Protein tyrosine phosphatase receptor type A (PTPRA), Chlorocebus sabaeus [A0A0D9RLM0]

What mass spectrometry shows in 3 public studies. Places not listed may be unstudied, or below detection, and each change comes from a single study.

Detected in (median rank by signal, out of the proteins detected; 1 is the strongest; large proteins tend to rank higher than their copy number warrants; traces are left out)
Vero E6 cells | #2200 of 5100 (2 studies, 1800 to 2600)
Vero E6 cells (Chlorocebus sabaeus with Severe acute respiratory syndrome coronavirus 2) | #2300 of 5200 (2 studies, 2100 to 2500)
COS-7 cells | #2900 of 7900 (1 study)